**XTH18 Probable xyloglucan endotransglucosylase/hydrolase protein 18 in Arabidopsis thaliana**

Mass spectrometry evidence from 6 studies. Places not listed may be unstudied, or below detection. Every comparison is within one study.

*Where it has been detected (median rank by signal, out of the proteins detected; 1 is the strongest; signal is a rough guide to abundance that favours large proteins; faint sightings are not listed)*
root	no. 1700 of 5700 (4 studies, 570 to 2600)
whole plant	no. 5400 of 10000 (1 study)

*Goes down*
proUBQ10::sfGFP-MfnG (OMY-producing) vs wild type [roots of 14-day-old Arabidopsis thaliana seedlings grown on MS Gelzan plates]: 1.6× (n=3)
12 h white light vs 0 h (etiolated) [whole seedlings of Arabidopsis thaliana Col-0 grown 3 days in the dark]: 1.6× (n=3)
24 h white light vs 0 h (etiolated) [whole seedlings of Arabidopsis thaliana Col-0 grown 3 days in the dark]: 2× (n=3)
48 h white light vs 0 h (etiolated) [whole seedlings of Arabidopsis thaliana Col-0 grown 3 days in the dark]: 2.2× (n=3)
72 h white light vs 0 h (etiolated) [whole seedlings of Arabidopsis thaliana Col-0 grown 3 days in the dark]: 6.7× (n=3)
96 h white light vs 0 h (etiolated) [whole seedlings of Arabidopsis thaliana Col-0 grown 3 days in the dark]: 4.9× (n=3)